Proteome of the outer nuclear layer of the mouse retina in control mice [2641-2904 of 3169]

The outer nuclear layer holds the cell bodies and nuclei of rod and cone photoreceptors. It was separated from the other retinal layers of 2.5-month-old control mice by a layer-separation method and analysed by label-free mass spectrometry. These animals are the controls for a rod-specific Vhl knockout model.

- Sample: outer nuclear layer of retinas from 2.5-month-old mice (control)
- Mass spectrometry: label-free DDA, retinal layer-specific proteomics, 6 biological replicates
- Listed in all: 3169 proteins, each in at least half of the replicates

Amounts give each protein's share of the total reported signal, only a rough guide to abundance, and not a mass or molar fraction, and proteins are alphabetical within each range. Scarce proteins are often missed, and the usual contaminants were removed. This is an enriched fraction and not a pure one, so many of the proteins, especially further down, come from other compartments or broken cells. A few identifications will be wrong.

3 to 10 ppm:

| symbol | accession | protein name | known location |
| --- | --- | --- | --- |
| Abcb10 | Q9JI39 | ATP-binding cassette sub-family B member 10, mitochondrial | mitochondrion |
| Abcd3 | P55096 | ATP-binding cassette sub-family D member 3 | peroxisome |
| Abcg2 | Q7TMS5 | Broad substrate specificity ATP-binding cassette transporter ABCG2 | cell membrane and apical cell membrane |
| Abhd16a | Q9Z1Q2 | Phosphatidylserine lipase ABHD16A | membrane |
| Abraxas1 | Q8BPZ8 | BRCA1-A complex subunit Abraxas 1 | nucleus |
| Adss2 | P46664 | Adenylosuccinate synthetase isozyme 2 | cytoplasm and mitochondrion |
| Agap3 | Q8VHH5 | Arf-GAP with GTPase, ANK repeat and PH domain-containing protein 3 | cytoplasm |
| Agfg1 | Q8K2K6 | Arf-GAP domain and FG repeat-containing protein 1 | nucleus and cytoplasmic vesicle |
| Agk | Q9ESW4 | Acylglycerol kinase, mitochondrial | mitochondrion |
| Agpat5 | Q9D1E8 | 1-acyl-sn-glycerol-3-phosphate acyltransferase epsilon | endoplasmic reticulum and nucleus |
| Ampd2 | Q9DBT5 | AMP deaminase 2 |  |
| Appl2 | Q8K3G9 | DCC-interacting protein 13-beta | early endosome membrane and nucleus |
| Arfrp1 | Q8BXL7 | ADP-ribosylation factor-related protein 1 | Golgi |
| Arid1a | A2BH40 | AT-rich interactive domain-containing protein 1A | nucleus |
| Arid4b | A2CG63 | AT-rich interactive domain-containing protein 4B | nucleus |
| Armc8 | Q9DBR3 | Armadillo repeat-containing protein 8 | nucleus and cytoplasm |
| Arpc3 | Q9JM76 | Actin-related protein 2/3 complex subunit 3 | cytoplasm and cytoskeleton |
| Asph | Q8BSY0 | Aspartyl/asparaginyl beta-hydroxylase | endoplasmic reticulum and sarcoplasmic reticulum membrane |
| Atp8a2 | P98200 | Phospholipid-transporting ATPase IB | membrane and Golgi |
| Atxn2l | Q7TQH0 | Ataxin-2-like protein | membrane and cytoplasm |
| Bag5 | Q8CI32 | BAG family molecular chaperone regulator 5 |  |
| Bbs4 | Q8C1Z7 | BBSome complex member BBS4 | cytoplasm and cytoskeleton |
| Borcs6 | Q9D6W8 | BLOC-1-related complex subunit 6 | lysosome |
| Bpgm | P15327 | Bisphosphoglycerate mutase |  |
| Brd7 | O88665 | Bromodomain-containing protein 7 | nucleus and chromosome |
| Brf1 | Q8CFK2 | Transcription factor IIIB 90 kDa subunit | nucleus |
| Camkv | Q3UHL1 | CaM kinase-like vesicle-associated protein | cell membrane and cytoplasmic vesicle membrane |
| Capns1 | O88456 | Calpain small subunit 1 | cytoplasm and cell membrane |
| Carnmt1 | Q80UY1 | Carnosine N-methyltransferase | cytoplasm and cytosol |
| Cbx5 | Q61686 | Chromobox protein homolog 5 | nucleus and chromosome |
| Ccdc25 | Q78PG9 | Coiled-coil domain-containing protein 25 | cell membrane and endomembrane system |
| Cdhr1 | Q8VHP6 | Cadherin-related family member 1 | cell membrane |
| Cdk13 | Q69ZA1 | Cyclin-dependent kinase 13 | nucleus |
| Cdk17 | Q8K0D0 | Cyclin-dependent kinase 17 |  |
| Cdyl | Q9WTK2 | Chromodomain Y-like protein | nucleus and chromosome |
| Cep135 | Q6P5D4 | Centrosomal protein of 135 kDa | cytoplasm and cytoskeleton |
| Cep250 | Q60952 | Centrosome-associated protein CEP250 | cytoplasm and perinuclear region |
| Chmp4b | Q9D8B3 | Charged multivesicular body protein 4b | cytoplasm and cytosol |
| Clcc1 | Q99LI2 | Chloride channel CLIC-like protein 1 | endoplasmic reticulum |
| Clp1 | Q99LI9 | Polyribonucleotide 5'-hydroxyl-kinase Clp1 | nucleus |
| Cnnm4 | Q69ZF7 | Metal transporter CNNM4 | cell membrane |
| Cnot10 | Q8BH15 | CCR4-NOT transcription complex subunit 10 | cytoplasm and nucleus |
| Col6a2 | Q02788 | Collagen alpha-2(VI) chain | secreted and extracellular space |
| Colgalt1 | Q8K297 | Procollagen galactosyltransferase 1 | endoplasmic reticulum |
| Comt | O88587 | Catechol O-methyltransferase | cytoplasm and cell membrane |
| Cpne1 | Q8C166 | Copine-1 | nucleus and cytoplasm |
| Crot | Q9DC50 | Peroxisomal carnitine O-octanoyltransferase | peroxisome |
| Csad | Q9DBE0 | Cysteine sulfinic acid decarboxylase |  |
| Csnk1g3 | Q8C4X2 | Casein kinase I isoform gamma-3 | cytoplasm |
| Ctdspl2 | Q8BG15 | CTD small phosphatase-like protein 2 |  |
| Cygb | Q9CX80 | Cytoglobin | cytoplasm and nucleus |
| Cyrib | Q921M7 | CYFIP-related Rac1 interactor B | membrane and mitochondrion |
| Dcun1d1 | Q9QZ73 | DCN1-like protein 1 | nucleus and cytoplasm |
| Dcun1d2 | Q8BZJ7 | DCN1-like protein 2 | cytoplasm and nucleus |
| Ddx27 | Q921N6 | Probable ATP-dependent RNA helicase DDX27 | nucleus and nucleolus |
| Dennd10 | Q9D8N2 | DENN domain-containing protein 10 | late endosome |
| Dnaja3 | Q99M87 | DnaJ homolog subfamily A member 3, mitochondrial | mitochondrion and cytoplasm |
| Dnm2 | P39054 | Dynamin-2 | cytoplasm and cytoskeleton |
| Dpcd | Q8BPA8 | Protein DPCD |  |
| Dr1 | Q91WV0 | Protein Dr1 | nucleus |
| Eefsec | Q9JHW4 | Selenocysteine-specific elongation factor | cytoplasm and nucleus |
| Efhd2 | Q9D8Y0 | EF-hand domain-containing protein D2 | membrane raft |
| Ehd4 | Q9EQP2 | EH domain-containing protein 4 | early endosome membrane and recycling endosome membrane |
| Eif1a | Q60872 | Eukaryotic translation initiation factor 1A | cytoplasm |
| Emc3 | Q99KI3 | ER membrane protein complex subunit 3 | endoplasmic reticulum |
| Epn1 | Q80VP1 | Epsin-1 | cytoplasm and cell membrane |
| Ergic3 | Q9CQE7 | Endoplasmic reticulum-Golgi intermediate compartment protein 3 | endoplasmic reticulum and Golgi |
| Ero1a | Q8R180 | ERO1-like protein alpha | endoplasmic reticulum and Golgi |
| Exog | Q8C163 | Nuclease EXOG, mitochondrial | mitochondrion |
| Exosc3 | Q7TQK4 | Exosome complex component RRP40 | cytoplasm and nucleus |
| Fam20b | Q8VCS3 | Glycosaminoglycan xylosylkinase | Golgi |
| Fam98a | Q3TJZ6 | Protein FAM98A |  |
| Fhip2a | Q8CDM8 | FHF complex subunit HOOK interacting protein 2A |  |
| Flad1 | Q8R123 | FAD synthase | cytoplasm |
| Flot2 | Q60634 | Flotillin-2 | cell membrane and membrane |
| Fnta | Q61239 | Protein farnesyltransferase/geranylgeranyltransferase type-1 subunit alpha |  |
| Gapvd1 | Q6PAR5 | GTPase-activating protein and VPS9 domain-containing protein 1 | membrane and endosome |
| Gcn1 | E9PVA8 | Stalled ribosome sensor GCN1 | cytoplasm |
| Gcsh | Q91WK5 | Glycine cleavage system H protein, mitochondrial | mitochondrion |
| Ghitm | Q91VC9 | Growth hormone-inducible transmembrane protein | mitochondrion |
| Golga4 | Q91VW5 | Golgin subfamily A member 4 | cytoplasm and Golgi |
| Golim4 | Q8BXA1 | Golgi integral membrane protein 4 | Golgi and endosome membrane |
| Grb2 | Q60631 | Growth factor receptor-bound protein 2 | nucleus and cytoplasm |
| Grpel1 | Q99LP6 | GrpE protein homolog 1, mitochondrial | mitochondrion |
| Hdac6 | Q9Z2V5 | Protein deacetylase HDAC6 | cytoplasm and cytoskeleton |
| Herc4 | Q6PAV2 | Probable E3 ubiquitin-protein ligase HERC4 | cytoplasm and cytosol |
| Hexb | P20060 | Beta-hexosaminidase subunit beta | lysosome and cytoplasmic vesicle |
| Hint2 | Q9D0S9 | Adenosine 5'-monophosphoramidase HINT2 | mitochondrion |
| Hkdc1 | Q91W97 | Hexokinase HKDC1 | cytoplasm and mitochondrion |
| Ift172 | Q6VH22 | Intraflagellar transport protein 172 homolog | cell projection and cilium |
| Ift22 | Q9DAI2 | Intraflagellar transport protein 22 homolog | cell projection and cilium |
| Igsf8 | Q8R366 | Immunoglobulin superfamily member 8 | cell membrane |
| Ikzf5 | Q8BU00 | Zinc finger protein Pegasus | nucleus |
| Ildr2 | B5TVM2 | Immunoglobulin-like domain-containing receptor 2 | endoplasmic reticulum and cell junction |
| Ina | P46660 | Alpha-internexin |  |
| Ints14 | Q8R3P6 | Integrator complex subunit 14 | nucleus |
| Ipo4 | Q8VI75 | Importin-4 | cytoplasm and nucleus |
| Isg20l2 | Q3U1G5 | Interferon-stimulated 20 kDa exonuclease-like 2 | nucleus and nucleolus |
| Ivd | Q9JHI5 | Isovaleryl-CoA dehydrogenase, mitochondrial | mitochondrion |
| Jmjd6 | Q9ERI5 | Bifunctional arginine demethylase and lysyl-hydroxylase JMJD6 | nucleus and nucleoplasm |
| Kat7 | Q5SVQ0 | Histone acetyltransferase KAT7 | nucleus and chromosome |
| Khk | P97328 | Ketohexokinase |  |
| Kpna6 | O35345 | Importin subunit alpha-7 | cytoplasm |
| Lars2 | Q8VDC0 | Probable leucine--tRNA ligase, mitochondrial | mitochondrion |
| Lemd3 | Q9WU40 | Inner nuclear membrane protein Man1 | nucleus |
| Lpgat1 | Q91YX5 | Acyl-CoA:lysophosphatidylglycerol acyltransferase 1 | endoplasmic reticulum |
| Lztfl1 | Q9JHQ5 | Leucine zipper transcription factor-like protein 1 | cytoplasm |
| Macrod1 | Q922B1 | ADP-ribose glycohydrolase MACROD1 | nucleus |
| Manf | Q9CXI5 | Mesencephalic astrocyte-derived neurotrophic factor | secreted and endoplasmic reticulum |
| Map1s | Q8C052 | Microtubule-associated protein 1S | nucleus and cytoplasm |
| Map2k2 | Q63932 | Dual specificity mitogen-activated protein kinase kinase 2 | cytoplasm and membrane |
| Marchf5 | Q3KNM2 | E3 ubiquitin-protein ligase MARCHF5 | mitochondrion and endoplasmic reticulum |
| Marcksl1 | P28667 | MARCKS-related protein | cytoplasm and cytoskeleton |
| Mbnl2 | Q8C181 | Muscleblind-like protein 2 | nucleus and cytoplasm |
| Mdp1 | Q9D967 | Magnesium-dependent phosphatase 1 |  |
| Mest | Q07646 | Mesoderm-specific transcript protein | endoplasmic reticulum |
| Micu3 | Q9CTY5 | Calcium uptake protein 3, mitochondrial | mitochondrion |
| Mindy2 | Q6PDI6 | Ubiquitin carboxyl-terminal hydrolase MINDY-2 |  |
| Mmut | P16332 | Methylmalonyl-CoA mutase, mitochondrial | mitochondrion and cytoplasm |
| Morf4l2 | Q9R0Q4 | Mortality factor 4-like protein 2 | nucleus |
| Mpc2 | Q9D023 | Mitochondrial pyruvate carrier 2 | mitochondrion |
| Mrps22 | Q9CXW2 | Small ribosomal subunit protein mS22 | mitochondrion |
| Mrps5 | Q99N87 | Small ribosomal subunit protein uS5m | mitochondrion |
| Mrps9 | Q9D7N3 | Small ribosomal subunit protein uS9m | mitochondrion |
| Mtfr1l | Q9CWE0 | Mitochondrial fission regulator 1-like | mitochondrion |
| Mtmr1 | Q9Z2C4 | Phosphatidylinositol-3-phosphate phosphatase MTMR1 | cell membrane and cytoplasm |
| Naa20 | P61600 | N-alpha-acetyltransferase 20 | cytoplasm and nucleus |
| Ndufaf1 | Q9CWX2 | Complex I intermediate-associated protein 30, mitochondrial | mitochondrion |
| Ndufb4 | Q9CQC7 | NADH dehydrogenase [ubiquinone] 1 beta subcomplex subunit 4 | mitochondrion |
| Nectin1 | Q9JKF6 | Nectin-1 | cell membrane and cell junction |
| Nek9 | Q8K1R7 | Serine/threonine-protein kinase Nek9 | cytoplasm and nucleus |
| Nelfb | Q8C4Y3 | Negative elongation factor B | nucleus |
| Nemf | Q8CCP0 | Ribosome quality control complex subunit NEMF | cytoplasm and cytosol |
| Ngfr | Q9Z0W1 | Tumor necrosis factor receptor superfamily member 16 | cell membrane and cytoplasm |
| Ngly1 | Q9JI78 | Peptide-N(4)-(N-acetyl-beta-glucosaminyl)asparagine amidase | cytoplasm |
| Nr3c1 | P06537 | Glucocorticoid receptor | cytoplasm and nucleus |
| Nras | P08556 | GTPase NRas | cell membrane and Golgi |
| Nt5c | Q9JM14 | 5'(3')-deoxyribonucleotidase, cytosolic type | cytoplasm |
| Nucb2 | P81117 | Nucleobindin-2 | cytoplasm and perikaryon |
| Nufip2 | Q5F2E7 | FMR1-interacting protein NUFIP2 | nucleus and cytoplasm |
| Nup35 | Q8R4R6 | Nucleoporin NUP35 | nucleus and nuclear pore complex |
| Oga | Q9EQQ9 | Protein O-GlcNAcase | cytoplasm and nucleus |
| Paqr4 | Q9JJE4 | Progestin and adipoQ receptor family member 4 | Golgi |
| Parp2 | O88554 | Poly [ADP-ribose] polymerase 2 | nucleus and chromosome |
| Pbx3 | O35317 | Pre-B-cell leukemia transcription factor 3 | nucleus |
| Pccb | Q99MN9 | Propionyl-CoA carboxylase beta chain, mitochondrial | mitochondrion |
| Pcp2 | P12660 | Purkinje cell protein 2 |  |
| Pcp4 | P63054 | Calmodulin regulator protein PCP4 |  |
| Pdk3 | Q922H2 | [Pyruvate dehydrogenase (acetyl-transferring)] kinase isozyme 3, mitochondrial | mitochondrion |
| Pdzd11 | Q9CZG9 | PDZ domain-containing protein 11 | cytoplasm and cell junction |
| Pdzd8 | B9EJ80 | PDZ domain-containing protein 8 | endoplasmic reticulum |
| Pgap1 | Q3UUQ7 | GPI inositol-deacylase | endoplasmic reticulum |
| Phf14 | Q9D4H9 | PHD finger protein 14 | nucleus and chromosome |
| Phgdh | Q61753 | D-3-phosphoglycerate dehydrogenase |  |
| Pias1 | O88907 | E3 SUMO-protein ligase PIAS1 | nucleus and pml body |
| Pias3 | O54714 | E3 SUMO-protein ligase PIAS3 | cytoplasm and nucleus |
| Picalm | Q7M6Y3 | Phosphatidylinositol-binding clathrin assembly protein | cell membrane and membrane |
| Pigk | Q9CXY9 | GPI-anchor transamidase | endoplasmic reticulum |
| Pigs | Q6PD26 | GPI-anchor transamidase component PIGS | endoplasmic reticulum |
| Pigt | Q8BXQ2 | GPI-anchor transamidase component PIGT | endoplasmic reticulum |
| Pklr | P53657 | Pyruvate kinase PKLR |  |
| Pkn2 | Q8BWW9 | Serine/threonine-protein kinase N2 | cytoplasm and nucleus |
| Pkp4 | Q68FH0 | Plakophilin-4 | cell junction and desmosome |
| Plcd1 | Q8R3B1 | 1-phosphatidylinositol 4,5-bisphosphate phosphodiesterase delta-1 |  |
| Plec | Q9QXS1 | Plectin | cytoplasm and cytoskeleton |
| Plekhb1 | Q9QYE9 | Pleckstrin homology domain-containing family B member 1 | membrane and cytoplasm |
| Ppcdc | Q8BZB2 | Phosphopantothenoylcysteine decarboxylase |  |
| Ppil3 | Q9D6L8 | Peptidyl-prolyl cis-trans isomerase-like 3 |  |
| Ppp1r12a | Q9DBR7 | Protein phosphatase 1 regulatory subunit 12A | cytoplasm and cytoskeleton |
| Ppp2r5a | Q6PD03 | Serine/threonine-protein phosphatase 2A 56 kDa regulatory subunit alpha isoform | cytoplasm and nucleus |
| Prdx4 | O08807 | Peroxiredoxin-4 | cytoplasm and endoplasmic reticulum |
| Pten | O08586 | Phosphatidylinositol 3,4,5-trisphosphate 3-phosphatase and dual-specificity protein phosphatase PTEN | cytoplasm and nucleus |
| Ptgr3 | Q8BGC4 | Prostaglandin reductase-3 | peroxisome |
| Pxk | Q8BX57 | PX domain-containing protein kinase-like protein | cytoplasm and cell membrane |
| Q8VE95 | Q8VE95 | UPF0598 protein C8orf82 homolog |  |
| Rab8b | P61028 | Ras-related protein Rab-8B | cell membrane and cytoplasmic vesicle |
| Rbm19 | Q8R3C6 | Probable RNA-binding protein 19 | nucleus and nucleolus |
| Rbm5 | Q91YE7 | RNA-binding protein 5 | nucleus |
| Rbmx2 | Q8R0F5 | RNA-binding motif protein, X-linked 2 | nucleus |
| Rbx1 | P62878 | E3 ubiquitin-protein ligase RBX1 | cytoplasm and nucleus |
| Rcor1 | Q8CFE3 | REST corepressor 1 | nucleus |
| Rdh13 | Q8CEE7 | Retinol dehydrogenase 13 | mitochondrion |
| Rdh5 | O55240 | Retinol dehydrogenase 5 | endoplasmic reticulum |
| Rmnd1 | Q8CI78 | Required for meiotic nuclear division protein 1 homolog | mitochondrion |
| Rnaseh2b | Q80ZV0 | Ribonuclease H2 subunit B | nucleus |
| Rogdi | Q3TDK6 | Protein rogdi homolog | nucleus and presynapse |
| Rpa3 | Q9CQ71 | Replication protein A 14 kDa subunit | nucleus |
| Rprd2 | Q6NXI6 | Regulation of nuclear pre-mRNA domain-containing protein 2 |  |
| Rrp7a | Q9D1C9 | Ribosomal RNA-processing protein 7 homolog A | nucleus and nucleolus |
| Rsrc1 | Q9DBU6 | Serine/Arginine-related protein 53 | nucleus and cytoplasm |
| Rxra | P28700 | Retinoic acid receptor RXR-alpha | nucleus and cytoplasm |
| Sec16a | E9QAT4 | Protein transport protein Sec16A | endoplasmic reticulum and Golgi |
| Senp7 | Q8BUH8 | Sentrin-specific protease 7 | cytoplasm |
| Sepsecs | Q6P6M7 | O-phosphoseryl-tRNA(Sec) selenium transferase | cytoplasm |
| Septin6 | Q9R1T4 | Septin-6 | cytoplasm and cytoskeleton |
| Setd3 | Q91WC0 | Actin-histidine N-methyltransferase | cytoplasm and nucleus |
| Sfr1 | Q8BP27 | Swi5-dependent recombination DNA repair protein 1 homolog | nucleus |
| Sh2b1 | Q91ZM2 | SH2B adapter protein 1 | cytoplasm and membrane |
| Sh3bgrl2 | Q8BG73 | SH3 domain-binding glutamic acid-rich-like protein 2 | nucleus |
| Slc12a6 | Q924N4 | Solute carrier family 12 member 6 | cell membrane and basolateral cell membrane |
| Slc30a9 | Q5IRJ6 | Proton-coupled zinc antiporter SLC30A9, mitochondrial | mitochondrion and nucleus |
| Slc32a1 | O35633 | Vesicular inhibitory amino acid transporter | cytoplasmic vesicle membrane and presynapse |
| Slc44a1 | Q6X893 | Choline transporter-like protein 1 | cell membrane and mitochondrion |
| Snip1 | Q8BIZ6 | Smad nuclear-interacting protein 1 | nucleus |
| Spice1 | Q8C804 | Spindle and centriole-associated protein 1 | cytoplasm and cytoskeleton |
| Stat1 | P42225 | Signal transducer and activator of transcription 1 | cytoplasm and nucleus |
| Stat3 | P42227 | Signal transducer and activator of transcription 3 | cytoplasm and nucleus |
| Stx12 | Q9ER00 | Syntaxin-12 | endosome membrane and Golgi |
| Sun1 | Q9D666 | SUN domain-containing protein 1 | nucleus and cytoplasmic vesicle |
| Suox | Q8R086 | Sulfite oxidase, mitochondrial | mitochondrion |
| Supv3l1 | Q80YD1 | ATP-dependent RNA helicase SUPV3L1, mitochondrial | nucleus and mitochondrion |
| Syf2 | Q9D198 | Pre-mRNA-splicing factor SYF2 | nucleus |
| Tamm41 | Q3TUH1 | Phosphatidate cytidylyltransferase, mitochondrial | mitochondrion |
| Tasp1 | Q8R1G1 | Threonine aspartase 1 |  |
| Tbcel | Q8C5W3 | Tubulin-specific chaperone cofactor E-like protein | cytoplasm and cytoskeleton |
| Tdrkh | Q80VL1 | Tudor and KH domain-containing protein | cytoplasm and mitochondrion |
| Tecpr1 | Q80VP0 | Tectonin beta-propeller repeat-containing protein 1 | cytoplasmic vesicle and autophagosome membrane |
| Tf | Q921I1 | Serotransferrin | secreted |
| Tgoln1 | Q62313 | Trans-Golgi network integral membrane protein 1 | cell membrane and Golgi |
| Them6 | Q80ZW2 | Protein THEM6 | secreted |
| Timm50 | Q9D880 | Mitochondrial import inner membrane translocase subunit TIM50 | mitochondrion |
| Tma16 | Q9CR02 | Translation machinery-associated protein 16 | nucleus |
| Tmco1 | Q921L3 | Calcium load-activated calcium channel | endoplasmic reticulum and Golgi |
| Tmed1 | Q3V009 | Transmembrane emp24 domain-containing protein 1 | cell membrane and endoplasmic reticulum |
| Tmem35a | Q9D328 | Novel acetylcholine receptor chaperone | peroxisome and cytoplasmic vesicle |
| Tmem63b | Q3TWI9 | Mechanosensitive cation channel TMEM63B | cell membrane and endoplasmic reticulum |
| Tmem87a | Q8BXN9 | Transmembrane protein 87A | cell membrane and Golgi |
| Tns3 | Q5SSZ5 | Tensin-3 | cell junction and focal adhesion |
| Tollip | Q9QZ06 | Toll-interacting protein | cytoplasm and endosome |
| Tomm40l | Q9CZR3 | Mitochondrial import receptor subunit TOM40B | mitochondrion |
| Tox3 | Q80W03 | TOX high mobility group box family member 3 | nucleus |
| Tpm2 | P58774 | Tropomyosin beta chain | cytoplasm and cytoskeleton |
| Trappc2l | Q9JME7 | Trafficking protein particle complex subunit 2-like protein | cytoplasm and perinuclear region |
| Ttc1 | Q91Z38 | Tetratricopeptide repeat protein 1 |  |
| Ttc33 | Q9D6K7 | Tetratricopeptide repeat protein 33 |  |
| Ttr | P07309 | Transthyretin | secreted |
| Txnl4a | P83877 | Thioredoxin-like protein 4A | nucleus |
| Ubp1 | Q811S7 | Upstream-binding protein 1 | nucleus |
| Ubxn6 | Q99PL6 | UBX domain-containing protein 6 | cytoplasm and cytosol |
| Ufc1 | Q9CR09 | Ubiquitin-fold modifier-conjugating enzyme 1 |  |
| Ulk3 | Q3U3Q1 | Serine/threonine-protein kinase ULK3 | cytoplasm |
| Uprt | B1AVZ0 | Uracil phosphoribosyltransferase homolog | cytoplasm and nucleus |
| Uqcr10 | Q8R1I1 | Cytochrome b-c1 complex subunit 9 | mitochondrion |
| Utp11 | Q9CZJ1 | Probable U3 small nucleolar RNA-associated protein 11 | nucleus and nucleolus |
| Vcam1 | P29533 | Vascular cell adhesion protein 1 | cell membrane and secreted |
| Vmp1 | Q99KU0 | Vacuole membrane protein 1 | endoplasmic reticulum and cell membrane |
| Vps18 | Q8R307 | Vacuolar protein sorting-associated protein 18 homolog | late endosome membrane and lysosome |
| Vps28 | Q9D1C8 | Vacuolar protein sorting-associated protein 28 homolog | cell membrane and late endosome membrane |
| Vps4a | Q8VEJ9 | Vacuolar protein sorting-associated protein 4A | late endosome membrane and midbody |
| Wars2 | Q9CYK1 | Tryptophan--tRNA ligase, mitochondrial | mitochondrion |
| Wdr26 | Q8C6G8 | WD repeat-containing protein 26 | cytoplasm and nucleus |
| Wiz | O88286 | Protein Wiz | nucleus |
| Wtap | Q9ER69 | Pre-mRNA-splicing regulator WTAP | nucleus and nucleoplasm |
| Xpc | P51612 | DNA repair protein complementing XP-C cells homolog | nucleus and chromosome |
| Xrcc1 | Q60596 | DNA repair protein XRCC1 | nucleus and chromosome |
| Yars2 | Q8BYL4 | Tyrosine--tRNA ligase, mitochondrial | mitochondrion |
| Zc3h13 | E9Q784 | Zinc finger CCCH domain-containing protein 13 | nucleus and nucleoplasm |
| Zc3hc1 | Q80YV2 | Zinc finger C3HC-type protein 1 | nucleus |
| Zcrb1 | Q9CZ96 | Zinc finger CCHC-type and RNA-binding motif-containing protein 1 | nucleus and nucleoplasm |
| Zfand6 | Q9DCH6 | AN1-type zinc finger protein 6 | cytoplasm |
| Znf281 | Q99LI5 | Zinc finger protein 281 | nucleus |
| Znf385b | Q8BXJ8 | Zinc finger protein 385B | nucleus |
| Znf768 | Q8R0T2 | Zinc finger protein 768 | nucleus and chromosome |
| Zpr1 | Q62384 | Zinc finger protein ZPR1 | nucleus and cytoplasm |